**Xenopus tropicalis snrpd3 – Small nuclear ribonucleoprotein Sm D3 [Q28GL5]**

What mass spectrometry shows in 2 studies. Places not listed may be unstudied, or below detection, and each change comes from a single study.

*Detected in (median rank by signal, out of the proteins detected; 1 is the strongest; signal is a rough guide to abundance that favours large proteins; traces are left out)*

- embryo  no. 940 of 1900 (1 study)
- toe tip  no. 1100 of 2300 (1 study)
- back skin  no. 1300 of 2100 (1 study)
- toe tip with claw  no. 1400 of 2100 (1 study)